A0A287BMT4 – Ig-like domain-containing protein, Sus scrofa

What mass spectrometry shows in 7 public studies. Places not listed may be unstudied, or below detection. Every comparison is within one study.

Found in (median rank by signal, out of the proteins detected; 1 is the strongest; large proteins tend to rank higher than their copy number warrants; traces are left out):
lung: rank 150 of 6100 (1 study)
breast: rank 380 of 2200 (1 study)
artery: rank 600 of 2100 (1 study)
cerebrospinal fluid: rank 440 of 740 (1 study)
heart left ventricle: rank 1400 of 3500 (1 study)
kidney: rank 2000 of 3300 (1 study)
endometrium: rank 2600 of 5100 (1 study)

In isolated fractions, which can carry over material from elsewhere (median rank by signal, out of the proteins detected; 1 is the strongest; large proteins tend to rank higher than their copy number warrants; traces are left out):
blood plasma, depleted of abundant proteins: rank 97 of 1100 (1 study)
artery, decellularized extracellular matrix: rank 450 of 2400 (1 study)